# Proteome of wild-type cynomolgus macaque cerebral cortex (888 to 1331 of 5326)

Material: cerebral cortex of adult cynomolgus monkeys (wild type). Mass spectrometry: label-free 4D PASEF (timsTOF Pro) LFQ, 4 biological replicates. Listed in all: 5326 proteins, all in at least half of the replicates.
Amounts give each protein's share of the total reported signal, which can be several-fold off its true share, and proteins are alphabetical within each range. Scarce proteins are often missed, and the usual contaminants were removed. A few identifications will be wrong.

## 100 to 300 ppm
* A0A2K5TP89 – UBC core domain-containing protein
* A0A2K5U823 – Testis cDNA clone: QtsA-16633, similar to human KH domain containing, RNA binding, signal transductionassociated 1 (KHDRBS1)
* A0A2K5UVJ1 – Neurexin 3
* A0A2K5V4Z7 – Ankyrin repeat and sterile alpha motif domain containing 1B
* A0A2K5V7N6 – Macaca fascicularis brain cDNA clone: QorA-13833, similar to human aldehyde dehydrogenase 9 family, member A1 (ALDH9A1), mRNA, RefSeq: NM_000696.2
* A0A2K5VBI1 – Testis cDNA, clone: QtsA-19047, similar to human G protein pathway suppressor 1 (GPS1), transcriptvariant 1
* A0A2K5VMU6 – K Homology domain-containing protein
* A0A2K5WHL6 – Actin-related protein 3B
* A0A2K5WX99 – Macaca fascicularis brain cDNA clone: QtrA-16617, similar to human cytoskeleton associated protein 1 (CKAP1), mRNA, RefSeq: NM_001281.1
* A0A2K5WYE8 – GTP-binding protein SAR1a
* A0A7N9C9C1 – Cyclic nucleotide-binding domain-containing protein
* A0A7N9CR69 – Testis cDNA, clone: QtsA-19701, similar to human cytochrome c oxidase subunit VIIa polypeptide 2(liver) (COX7A2)
* A0A7N9D5Y4 – Prohibitin
* A0A7N9IEZ4 – ACB domain-containing protein
* A0A8J8Y7Q3 – Testis cDNA clone: QtsA-20009, similar to human proteasome (prosome, macropain) 26S subunit, non-ATPase,11 (PSMD11)
* A0A8J8YI21 – Macaca fascicularis brain cDNA clone: QflA-22543, similar to human sorcin (SRI), transcript variant 1, mRNA, RefSeq: NM_003130.2
* ABCF2 – ATP binding cassette subfamily F member 2
* ABI2 – Abl interactor 2
* ACAD9 – Acyl-CoA dehydrogenase family member 9
* ACO1 – Aconitase 1
* AGAP3 – ArfGAP with GTPase domain, ankyrin repeat and PH domain 3
* AGK – Acylglycerol kinase, mitochondrial
* ALCAM – Activated leukocyte cell adhesion molecule
* ALDH3A2 – Aldehyde dehydrogenase family 3 member A2
* ALS2 – Alsin Rho guanine nucleotide exchange factor ALS2
* ANXA2 – Annexin
* AP1B1 – AP complex subunit beta
* ARF5 – ADP-ribosylation factor
* ARFGAP1 – ADP ribosylation factor GTPase activating protein 1
* ARHGEF2 – Rho guanine nucleotide exchange factor 2
* ARHGEF7 – Rho guanine nucleotide exchange factor 7
* ARL8B – ADP-ribosylation factor-like protein 8B
* ARRB1 – Arrestin beta 1
* ASNA1 – ATPase ASNA1
* ASRGL1 – Isoaspartyl peptidase/L-asparaginase
* ATOX1 – Antioxidant 1 copper chaperone
* ATP5F1E – ATP synthase F1 subunit epsilon
* ATP6AP1 – ATPase H+ transporting accessory protein 1
* ATP6V1G1 – V-type proton ATPase subunit G
* BAG6 – Large proline-rich protein BAG6
* BLVRB – Biliverdin reductase B
* BPNT1 – 3(2), 5-bisphosphate nucleotidase 1
* BRSK1 – BR serine/threonine kinase 1
* BSCL2 – Seipin
* C2CD2L – C2CD2 like
* CAB39 – Calcium binding protein 39
* CALB1 – Calbindin
* CALU – Macaca fascicularis brain cDNA clone: QmoA-10229, similar to human calumenin (CALU), mRNA, RefSeq: NM_001219.2
* CAMK1D – Calcium/calmodulin dependent protein kinase ID
* CAPN2 – Calpain-2 catalytic subunit
* CD38 – ADP-ribosyl cyclase/cyclic ADP-ribose hydrolase 1
* CD59 – CD59 glycoprotein
* CDK5 – Cyclin dependent kinase 5
* CDS2 – Phosphatidate cytidylyltransferase
* CDV3 – CDV3 homolog
* CELF2 – CUGBP Elav-like family member 2
* CFL2 – Cofilin 2
* CHMP4B – Charged multivesicular body protein 4B
* CHORDC1 – Cysteine and histidine-rich domain-containing protein 1
* CLU – Clusterin
* COPA – Coatomer subunit alpha
* COPB1 – Coatomer subunit beta
* COPB2 – Coatomer subunit beta'
* COPS2 – Brain cDNA, clone: QnpA-16974, similar to human thyroid receptor interacting protein 15 (TRIP15)
* COPS3 – COP9 signalosome complex subunit 3
* COPS5 – COP9 signalosome subunit 5
* COPS7A – COP9 signalosome subunit 7A
* CORO2B – Coronin
* COTL1 – Coactosin like F-actin binding protein 1
* COX1 – Cytochrome c oxidase subunit 1
* COX3 – Cytochrome c oxidase subunit 3
* COX4I1 – Cytochrome c oxidase subunit 4
* COX7C – Cytochrome c oxidase subunit 7C, mitochondrial
* CPE – Carboxypeptidase E
* CPLX1 – Complexin-1
* CSDE1 – Cold shock domain containing E1
* CTNND1 – Catenin delta 1
* CUL2 – Cullin-2
* CYB5R2 – NADH-cytochrome b5 reductase
* DAAM2 – Dishevelled associated activator of morphogenesis 2
* DCXR – Dicarbonyl and L-xylulose reductase
* DDX17 – RNA helicase
* DDX6 – RNA helicase
* DGKB – Diacylglycerol kinase
* DIP2B – Disco interacting protein 2 homolog B
* DMTN – Dematin actin binding protein
* DNM1 – dynamin GTPase
* DNM2 – dynamin GTPase
* DPP10 – Dipeptidyl peptidase like 10
* DTNA – Dystrobrevin
* EGM_00042 – Huntington disease protein
* EGM_00273 – Ig-like domain-containing protein
* EGM_00545 – CTP synthase
* EGM_00739 – Guanine nucleotide-binding protein subunit gamma
* EGM_01602 – Laminin subunit gamma-1
* EGM_01776 – FHA domain-containing protein
* EGM_02268 – Receptor-type tyrosine-protein phosphatase alpha
* EGM_02649 – Sulfurtransferase
* EGM_02650 – Sulfurtransferase
* EGM_02670 – H15 domain-containing protein
* EGM_02721 – STI1 domain-containing protein
* EGM_03321 – Phosphodiesterase
* EGM_03338 – 60S ribosomal protein L7a
* EGM_03533 – Small ribosomal subunit protein uS13
* EGM_03537 – Protein lin-7-like protein A
* EGM_03637 – Leukotriene A(4) hydrolase
* EGM_04064 – Rap guanine nucleotide exchange factor 4
* EGM_04340 – J domain-containing protein
* EGM_04343 – Aspartyl aminopeptidase
* EGM_04371 – Cullin family profile domain-containing protein
* EGM_04553 – EF-hand domain-containing protein
* EGM_05088 – Prothymosin alpha
* EGM_05366 – Coronin
* EGM_05483 – LRAT domain-containing protein
* EGM_05665 – MAP kinase-activating death domain protein
* EGM_05728 – Catalase
* EGM_06037 – Small ribosomal subunit protein uS3
* EGM_06191 – Cullin family profile domain-containing protein
* EGM_06615 – Choline/carnitine acyltransferase domain-containing protein
* EGM_07158 – Methylglutaconyl-CoA hydratase, mitochondrial
* EGM_07163 – isoleucine--tRNA ligase
* EGM_07861 – 26S proteasome regulatory subunit S3
* EGM_07972 – protein-serine/threonine phosphatase
* EGM_08273 – Hepatocyte growth factor-regulated tyrosine kinase substrate
* EGM_08310 – Tubulin-specific chaperone D
* EGM_08538 – LMO7 protein
* EGM_08598 – Tripeptidyl-peptidase 2
* EGM_08841 – Haloacid dehalogenase-like hydrolase domain-containing protein 2
* EGM_08905 – Cytochrome c
* EGM_08988 – Leukocyte activation antigen M6
* EGM_09019 – NADH dehydrogenase [ubiquinone] iron-sulfur protein 7, mitochondrial
* EGM_09067 – Guanine nucleotide-binding protein subunit alpha-11
* EGM_09116 – UBX domain-containing protein
* EGM_09154 – K Homology domain-containing protein
* EGM_09161 – Complement C3
* EGM_09250 – Hsp90 co-chaperone Cdc37
* EGM_09258 – Choline transporter-like protein
* EGM_09405 – MHD domain-containing protein
* EGM_09407 – Epidermal growth factor receptor substrate 15-like 1
* EGM_10001 – Myosin motor domain-containing protein
* EGM_10293 – CN hydrolase domain-containing protein
* EGM_10320 – Leukocyte surface antigen CD47
* EGM_10385 – NADH dehydrogenase [ubiquinone] 1 beta subcomplex subunit 4
* EGM_10406 – Family with sequence similarity 162 member A
* EGM_10447 – Coiled-coil-helix-coiled-coil-helix domain-containing protein 6
* EGM_10448 – Sema domain-containing protein
* EGM_10544 – Macaca fascicularis brain cDNA clone: QbsB-10105, similar to human proteasome regulatory particle subunit p44S10 (p44S10), mRNA, RefSeq: NM_014814.1
* EGM_10830 – Eukaryotic translation initiation factor 4 gamma 1
* EGM_11173 – Glycerol-3-phosphate dehydrogenase
* EGM_11340 – Small ribosomal subunit protein uS5
* EGM_11357 – CASK interacting protein 1
* EGM_11509 – Prealbumin-like fold domain-containing protein
* EGM_11633 – mitogen-activated protein kinase
* EGM_11795 – Protein NDRG4
* EGM_11964 – Lysine--tRNA ligase
* EGM_12401 – COP9 signalosome complex subunit 6
* EGM_12559 – Drebrin-like protein
* EGM_12995 – Diacylglycerol kinase
* EGM_13886 – FERM domain-containing protein
* EGM_14190 – Proteasome subunit beta
* EGM_14216 – Amidohydrolase-related domain-containing protein
* EGM_14473 – Ubiquitin-like modifier-activating enzyme 6
* EGM_14599 – Hydroxyacyl-coenzyme A dehydrogenase, mitochondrial
* EGM_14769 – guanylate cyclase
* EGM_15175 – Tubulin-specific chaperone A
* EGM_15223 – Metallo-beta-lactamase domain-containing protein 2
* EGM_15374 – Cytochrome b-c1 complex subunit 8
* EGM_16376 – 40S ribosomal protein S12
* EGM_16549 – Proteasome subunit alpha type
* EGM_16725 – A kinase-anchoring proteins AKAP-5 and AKAP-12 calmodulin (CaM)-binding domain-containing protein
* EGM_16728 – Heat shock-related 70 kDa protein 2
* EGM_17509 – 2-iminobutanoate/2-iminopropanoate deaminase
* EGM_17880 – Putative G-protein coupled receptor 158
* EGM_17883 – Glutamate decarboxylase 2
* EGM_18062 – Serine/threonine-protein phosphatase
* EGM_18157 – HMG box domain-containing protein
* EGM_18558 – Thymosin beta
* EGM_18694 – RNA helicase
* EGM_18745 – WD repeat-containing protein 13
* EGM_19029 – Transcription elongation factor A protein-like 5
* EGM_19529 – Solute carrier family 2, facilitated glucose transporter member 1
* EGM_19615 – Acidic leucine-rich nuclear phosphoprotein 32 family member
* EGM_19719 – Ribosomal protein L23/L25 N-terminal domain-containing protein
* EGM_19901 – 26S proteasome non-ATPase regulatory subunit 4
* EGM_19928 – 3-ketoacyl-CoA thiolase, mitochondrial
* EGM_20362 – N-acylneuraminate cytidylyltransferase
* EGM_20493 – Large ribosomal subunit protein uL11
* EGM_20833 – Leucine-rich repeat and WD repeat-containing protein KIAA1239
* EGM_20870 – Glutamate--cysteine ligase
* EGM_20969 – D-dopachrome decarboxylase
* EGM_21179 – pyridoxal 5-phosphate synthase
* EGM_21273 – Protein linking IAP with cytoskeleton 2
* EIF3A – Eukaryotic translation initiation factor 3 subunit A
* EIF4B – Eukaryotic translation initiation factor 4B
* EIF4H – Eukaryotic translation initiation factor 4H
* ENDOD1 – Endonuclease domain containing 1
* ENOPH1 – Enolase-phosphatase E1
* ESYT1 – Extended synaptotagmin 1
* EWSR1 – EWS RNA binding protein 1
* EXOC2 – Exocyst complex component 2
* FERMT2 – FERM domain containing kindlin 2
* FLNB – Filamin B
* FOLH1 – Folate hydrolase 1
* G3BP2 – G3BP stress granule assembly factor 2
* G7NUH5 – DZF domain-containing protein
* G7P5P9 – Acetyl-CoA acetyltransferase, cytosolic
* G7P6H6 – PPIase cyclophilin-type domain-containing protein
* G7PDB2 – Macaca fascicularis brain cDNA clone: QflA-16208, similar to human leucine rich repeat containing 14 (LRRC14), mRNA, RefSeq: NM_014665.1
* G7PDB4 – Large ribosomal subunit protein uL2
* G7PGB3 – Adenosine deaminase
* G7PGM4 – Macaca fascicularis brain cDNA clone: QflA-17869, similar to human microtubule-associated protein, RP/EB family, member 1(MAPRE1), mRNA, RefSeq: NM_012325.1
* G7PL94 – Elongation factor 1-beta
* G7PQH9 – ATP synthase subunit
* G7PRC6 – EF-hand domain-containing protein
* G7PZX5 – Brain cDNA, clone: QccE-21957, similar to human microtubule-associated protein 1 light chain 3 beta(MAP1LC3B)
* GABBR2 – Gamma-aminobutyric acid type B receptor subunit 2
* GABRA1 – Gamma-aminobutyric acid receptor subunit alpha-1
* GNA13 – G protein subunit alpha 13
* GNG4 – Guanine nucleotide-binding protein subunit gamma
* GNL1 – Guanine nucleotide-binding protein-like 1
* GPD1 – Glycerol-3-phosphate dehydrogenase
* GPRIN1 – G protein regulated inducer of neurite outgrowth 1
* GRIA3 – Glutamate receptor 3
* GRIPAP1 – GRIP1 associated protein 1
* GRM3 – Metabotropic glutamate receptor 3
* GSK3A – [tau protein] kinase
* GSK3B – [tau protein] kinase
* GSTK1 – Glutathione S-transferase kappa
* GSTO1 – Glutathione S-transferase omega
* HDAC11 – Histone deacetylase 11
* HDLBP – High density lipoprotein binding protein
* HEBP1 – Heme binding protein 1
* HIBCH – 3-hydroxyisobutyryl-CoA hydrolase
* HNRNPDL – Heterogeneous nuclear ribonucleoprotein D-like
* HPCAL4 – Hippocalcin like 4
* HSD17B4 – Hydroxysteroid 17-beta dehydrogenase 4
* HSDL2 – Hydroxysteroid dehydrogenase like 2
* I7G4F2 – Inositol-1-monophosphatase
* I7GKJ1 – Macaca fascicularis brain cDNA clone: QmoA-10339, similar to human tropomyosin 3 (TPM3), mRNA, RefSeq: NM_153649.2
* IPO7 – Importin 7
* IQSEC2 – IQ motif and Sec7 domain ArfGEF 2
* KPNA4 – Importin subunit alpha
* LGI3 – Leucine-rich repeat LGI family member 3
* LRRC47 – Leucine rich repeat containing 47
* MAP2K2 – Mitogen-activated protein kinase kinase 2
* MAP2K4 – Mitogen-activated protein kinase kinase 4
* MAP6D1 – MAP6 domain containing 1
* MAPK8IP3 – Mitogen-activated protein kinase 8 interacting protein 3
* MARK2 – non-specific serine/threonine protein kinase
* MAT2A – S-adenosylmethionine synthase isoform type-2
* MECP2 – Methyl-CpG-binding protein 2
* MFN2 – Mitofusin 2
* MGLL – Monoglyceride lipase
* MIF – Macrophage migration inhibitory factor
* MINK1 – Misshapen like kinase 1
* MLC1 – Membrane protein MLC1
* MPI – Mannose-6-phosphate isomerase
* MRPS24 – Mitochondrial ribosomal protein S24
* MT3 – Metallothionein-3
* MTARC2 – Mitochondrial amidoxime reducing component 2
* MTHFD1 – C-1-tetrahydrofolate synthase, cytoplasmic
* MTX2 – Metaxin 2
* MYADM – Myeloid associated differentiation marker
* MYL12B – Myosin light chain 12A
* MYO6 – Unconventional myosin-VI
* NANS – N-acetylneuraminate synthase
* NAXE – NAD(P)H-hydrate epimerase
* NBEA – Neurobeachin
* NCEH1 – Neutral cholesterol ester hydrolase 1
* NCL – Nucleolin
* NDUFA2 – NADH dehydrogenase [ubiquinone] 1 alpha subcomplex subunit 2
* NDUFC2 – NADH dehydrogenase [ubiquinone] 1 subunit C2
* NDUFS4 – NADH dehydrogenase [ubiquinone] iron-sulfur protein 4, mitochondrial
* NECAP1 – NECAP endocytosis associated 1
* NF1 – Neurofibromin 1
* NPM1 – Nucleophosmin
* NPTX1 – Neuronal pentraxin 1
* NRXN1 – Neurexin 1
* NUDC – Nuclear migration protein nudC
* OSBPL1A – Oxysterol-binding protein
* PA2G4 – Proliferation-associated 2G4
* PALS2 – Protein associated with LIN7 2, MAGUK p55 family member
* PANK4 – 4'-phosphopantetheine phosphatase
* PCCA – Propionyl-CoA carboxylase alpha chain, mitochondrial
* PCYOX1 – Prenylcysteine oxidase 1
* PCYT2 – ethanolamine-phosphate cytidylyltransferase
* PDIA6 – Protein disulfide-isomerase A6
* PGM2 – phosphoglucomutase (alpha-D-glucose-1,6-bisphosphate-dependent)
* PHPT1 – 14 kDa phosphohistidine phosphatase
* PIP4K2C – Phosphatidylinositol 5-phosphate 4-kinase type-2 gamma
* PLAA – Phospholipase A-2-activating protein
* PPM1H – Protein phosphatase, Mg2+/Mn2+ dependent 1H
* PPP1R9B – Protein phosphatase 1 regulatory subunit 9B
* PPP2R5D – Serine/threonine-protein phosphatase 2A 56 kDa regulatory subunit
* PPP2R5E – Serine/threonine-protein phosphatase 2A 56 kDa regulatory subunit
* PREPL – Prolyl endopeptidase-like
* PRKAR2A – Protein kinase cAMP-dependent type II regulatory subunit alpha
* PRKCA – Protein kinase C
* PROSC – Pyridoxal phosphate homeostasis protein
* PRPSAP2 – Phosphoribosyl pyrophosphate synthase-associated protein 2
* PSMA1 – Proteasome subunit alpha type-1
* PSMA4 – Proteasome subunit alpha type-4
* PSMB4 – Proteasome subunit beta type-4
* PSMC1 – Proteasome 26S subunit, ATPase 1
* PSMC2 – 26S proteasome regulatory subunit 7
* PSMC3 – Proteasome 26S subunit, ATPase 3
* PSMC4 – 26S proteasome regulatory subunit 6B
* PTGFRN – Prostaglandin F2 receptor inhibitor
* PTK2B – non-specific protein-tyrosine kinase
* PTPN11 – protein-tyrosine-phosphatase
* PTPRE – Protein tyrosine phosphatase receptor type E
* RAB5C – RAB5C, member RAS oncogene family
* RALB – Ras-related protein Ral-B
* RAP1GAP2 – RAP1 GTPase activating protein 2
* RAP2A – Ras-related protein Rap-2
* RBMX – RNA-binding motif protein, X chromosome
* RPL38 – Large ribosomal subunit protein eL38
* RPL7 – Large ribosomal subunit protein uL30
* RPLP0 – 60S acidic ribosomal protein P0
* RPS11 – Small ribosomal subunit protein uS17
* RPS8 – Small ribosomal subunit protein eS8
* RTRAF – RNA transcription, translation and transport factor protein
* SACM1L – SAC1 like phosphatidylinositide phosphatase
* SEC22B – Vesicle-trafficking protein SEC22b
* SEC23A – Protein transport protein SEC23
* SEC31A – SEC31 homolog A, COPII coat complex component
* SELENBP1 – Methanethiol oxidase
* SERPINB1 – Serpin family B member 1
* SGTA – Small glutamine rich tetratricopeptide repeat co-chaperone alpha
* SH3BGRL3 – SH3 domain-binding glutamic acid-rich-like protein
* SHTN1 – Shootin-1
* SLC4A10 – Anion exchange protein
* SLC6A17 – Transporter
* SLC8A1 – Sodium/calcium exchanger 1
* SNRNP200 – U5 small nuclear ribonucleoprotein 200 kDa helicase
* SNX3 – Sorting nexin-3
* SNX6 – Sorting nexin 6
* SORBS1 – Sorbin and SH3 domain containing 1
* STAM – Signal transducing adapter molecule 1
* STAT1 – Signal transducer and activator of transcription
* STAT3 – Signal transducer and activator of transcription
* STX7 – Syntaxin 7
* STXBP5 – Syntaxin binding protein 5
* SYN3 – Synapsin III
* SYT2 – Synaptotagmin
* TINF2 – Ubiquitin-like protein NEDD8
* TJP1 – Tight junction protein 1
* TOM1L2 – Target of myb1 like 2 membrane trafficking protein
* TRIM3 – Tripartite motif-containing protein 5
* UBR4 – Ubiquitin protein ligase E3 component n-recognin 4
* USP7 – Ubiquitin carboxyl-terminal hydrolase 7
* VCL – Vinculin
* VPS11 – Vacuolar protein sorting-associated protein 11 homolog
* VPS13C – Vacuolar protein sorting 13 homolog C
* WDR37 – WD repeat domain 37
* XPO7 – Exportin 7

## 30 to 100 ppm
* A0A2K5VG16 – Lon N-terminal domain-containing protein
* A0A2K5WID4 – Uncharacterized protein
* ABCD3 – ATP binding cassette subfamily D member 3
* ADAP1 – ArfGAP with dual PH domains 1
* AKT3 – non-specific serine/threonine protein kinase
* ALDH1L1 – 10-formyltetrahydrofolate dehydrogenase
* APEX1 – DNA-(apurinic or apyrimidinic site) endonuclease
* ARFGEF2 – ADP ribosylation factor guanine nucleotide exchange factor 2
* ATL3 – Atlastin GTPase 3
* ATP5F1D – ATP synthase F1 subunit delta
* CAMKK1 – Calcium/calmodulin dependent protein kinase kinase 1
* CD81 – CD81 molecule
* CDH2 – Cadherin 2
* CKAP4 – Cytoskeleton associated protein 4
* CLASP1 – Cytoplasmic linker associated protein 1
* CORO1C – Coronin
* CSAD – Cysteine sulfinic acid decarboxylase
* CUL1 – Cullin 1
* EGM_02082 – 1-phosphatidylinositol 4,5-bisphosphate phosphodiesterase gamma
* EGM_02133 – cysteine desulfurase
* EGM_02470 – Crk-like protein
* EGM_02838 – Serine/threonine-protein phosphatase 6 regulatory subunit 2
* EGM_03501 – Ras-related protein Rab-21
* EGM_03749 – Actin-related protein 2/3 complex subunit 3
* EGM_05170 – Rab3 GTPase-activating protein catalytic subunit
* EGM_05307 – cysteine--tRNA ligase
* EGM_05823 – Small ribosomal subunit protein uS15
* EGM_10802 – SPIN-DOC-like zinc-finger domain-containing protein
* EGM_12002 – Cadherin 13, H-cadherin
* EGM_12543 – Histone H2A
* EGM_13072 – Protein disulfide-isomerase
* EGM_13439 – RNA helicase
* EGM_14935 – Non-specific serine/threonine protein kinase
* EGM_15875 – Calcium-binding protein CHP
* EGM_16672 – Actin-related protein 10
* EGM_16678 – Mitochondrial import inner membrane translocase subunit
* EGM_18018 – Annexin
* EGM_18433 – Short/branched chain specific acyl-CoA dehydrogenase, mitochondrial
* EGM_18442 – Phospholysine phosphohistidine inorganic pyrophosphate phosphatase
* EGM_19776 – Aldo-keto reductase family 1 member A1
* EGM_20664 – protein-synthesizing GTPase
* EIF3C – Eukaryotic translation initiation factor 3 subunit C
* EIF4A1 – Eukaryotic initiation factor 4A-I
* ELOA – Elongin-A
* EPHA4 – receptor protein-tyrosine kinase
* FAIM2 – Fas apoptotic inhibitory molecule 2
* FLNC – Filamin C
* FLOT2 – Flotillin
* G7NZX1 – N-acyl-aliphatic-L-amino acid amidohydrolase
* G7PIQ1 – 60S ribosomal protein L6
* G7PKS4 – Macaca fascicularis brain cDNA clone: QorA-10239, similar to human Sjogren syndrome antigen B (autoantigen La) (SSB), mRNA, RefSeq: NM_003142.2
* G7PXP9 – Small ribosomal subunit protein eS19
* G7PYT6 – NADH dehydrogenase [ubiquinone] 1 alpha subcomplex subunit 11
* GPHN – Gephyrin
* GSPT1 – G1 to S phase transition 1
* GUCY1A2 – guanylate cyclase
* H1-4 – H1.4 linker histone, cluster member
* I7GD06 – very-long-chain enoyl-CoA reductase
* LAMB2 – Laminin subunit beta 2
* LINGO1 – Leucine-rich repeat and immunoglobulin-like domain-containing nogo receptor-interacting protein 1
* MCCC1 – Methylcrotonyl-CoA carboxylase subunit 1
* MCM5 – DNA replication licensing factor MCM5
* MEGF8 – Multiple EGF like domains 8
* MOSPD2 – Motile sperm domain containing 2
* MYEF2 – Myelin expression factor 2
* MYL6B – Myosin light chain 6B
* NDUFS5 – NADH dehydrogenase [ubiquinone] iron-sulfur protein 5
* NUMA1 – Nuclear mitotic apparatus protein 1
* PDCD5 – Programmed cell death 5
* PMP2 – Myelin P2 protein
* PPA2 – inorganic diphosphatase
* PRKACA – cAMP-dependent protein kinase
* PRKRA – Protein activator of interferon induced protein kinase EIF2AK2
* PSMB3 – Proteasome subunit beta
* PSPC1 – Paraspeckle component 1
* PTGDS – Prostaglandin D2 synthase
* RAB18 – Ras-related protein Rab-18
* RCN2 – Reticulocalbin 2
* RELCH – RAB11 binding and LisH domain, coiled-coil and HEAT repeat containing
* RHOT1 – Mitochondrial Rho GTPase
* RPL27 – Large ribosomal subunit protein eL27
* RPS4X – 40S ribosomal protein S4
* RPS9 – Small ribosomal subunit protein uS4
* SCN2B – Sodium voltage-gated channel beta subunit 2
* SFXN5 – Sidoreflexin
* SND1 – Staphylococcal nuclease domain-containing protein
* TIPRL – TIP41-like protein
* TWF1 – Twinfilin actin binding protein 1